## VWF, von Willebrand factor, Canis lupus [Q28295]

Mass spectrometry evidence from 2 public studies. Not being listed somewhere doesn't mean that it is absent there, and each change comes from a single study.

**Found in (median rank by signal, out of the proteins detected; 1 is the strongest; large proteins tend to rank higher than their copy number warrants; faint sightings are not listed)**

  mammary tumor; rank 410 of 2000 (1 study)
  cerebrospinal fluid; rank 500 of 1000 (1 study)

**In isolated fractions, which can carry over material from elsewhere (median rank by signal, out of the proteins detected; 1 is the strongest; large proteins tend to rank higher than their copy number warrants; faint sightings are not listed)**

  cerebrospinal fluid, SEC fraction 4; rank 130 of 1100 (1 study)
  cerebrospinal fluid, extracellular vesicles; rank 140 of 1300 (1 study)
  cerebrospinal fluid, SEC fraction 5; rank 310 of 1200 (1 study)

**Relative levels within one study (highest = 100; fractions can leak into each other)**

  fractions of cerebrospinal fluid: extracellular vesicles 100, SEC fraction 4 88, SEC fraction 5 13, whole 6, down to depleted of abundant proteins 3

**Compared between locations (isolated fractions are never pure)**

  pooled cerebrospinal fluid from dogs | SEC fraction 3 (EV-enriched) vs intact CSF | 19x higher (n=3)
  pooled cerebrospinal fluid from dogs | SEC fraction 3 vs SEC fraction 5 | 5.4x higher (n=3)